COPG2 Coatomer subunit gamma, Gallus gallus

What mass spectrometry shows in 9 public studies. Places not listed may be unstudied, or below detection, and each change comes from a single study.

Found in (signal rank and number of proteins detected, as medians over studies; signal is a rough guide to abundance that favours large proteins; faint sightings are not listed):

chondrogenic micromass culture  #440 of 5900 (1 study)
midbrain  #780 of 5800 (1 study)
DT40 cells  #730 of 5100 (2 studies, 660 to 810)
bursa of Fabricius (Gallus gallus with Reticuloendotheliosis virus)  #770 of 5600 (1 study)
brain  #1100 of 6300 (1 study)
embryonic fibroblasts  #1400 of 2300 (1 study)
liver  #2400 of 5300 (1 study)

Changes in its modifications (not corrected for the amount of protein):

S468 phosphorylation (A0A1D5PLX0): cold storage at 16 °C for 1 day vs fresh [chicken embryos (blastoderm)]: 1.4× lower (n=3)
S468 phosphorylation (A0A1D5PLX0): diapause (cold storage at 16 °C for about a week) vs fresh [chicken embryos (blastoderm)]: 1.7× lower (n=3)